ibaG (Acid stress protein IbaG), Escherichia coli [P0A9W6]

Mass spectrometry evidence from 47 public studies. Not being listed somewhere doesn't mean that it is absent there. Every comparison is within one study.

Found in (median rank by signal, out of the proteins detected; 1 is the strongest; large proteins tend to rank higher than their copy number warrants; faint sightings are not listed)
- cultured cells (Escherichia coli with Escherichia virus T7) — #790 of 2700 (1 study)
- cultured cells (Escherichia coli with Escherichia phage hildybeyeler) — #790 of 2400 (1 study)
- cultured cells — #850 of 1900 (42 studies, middle half 620 to 1000)
- biofilm — #1200 of 2100 (2 studies, 990 to 1400)

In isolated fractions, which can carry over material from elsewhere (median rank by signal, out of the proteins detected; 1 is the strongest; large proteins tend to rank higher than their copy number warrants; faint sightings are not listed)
- cultured cells, soluble fraction — #440 of 2100 (1 study)
- cultured cells, insoluble fraction — #600 of 2100 (1 study)

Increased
- nitroxoline-resistant mutant M1 vs wild type — Escherichia coli ATCC 25922 grown to early stationary phase in Mueller-Hinton broth — 1.5x (n=4)
- nitroxoline-resistant mutant M7 vs wild type — Escherichia coli ATCC 25922 grown to early stationary phase in Mueller-Hinton broth — 1.6x (n=4)
- nitroxoline-resistant mutant M10 vs wild type — Escherichia coli ATCC 25922 grown to early stationary phase in Mueller-Hinton broth — 2.1x (n=4)

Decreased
- human serum vs RPMI medium, 2 h — Escherichia coli clinical strain MS14384 cells — 1.6x (n=6)
- early stationary phase vs exponential phase — Escherichia coli K-12 DH5α cells grown in M9LB medium — 1.6x (n=3)
- 5x rnpA49 amplification vs rnpA49 parent, both at 40 C — Escherichia coli K-12 MG1655 cultures — 1.4x (n=2)

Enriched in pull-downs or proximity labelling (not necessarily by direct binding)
- Resc4 pull-down vs column without bait — soluble lysate of Escherichia coli on Ni-NTA columns — 6x (n=2)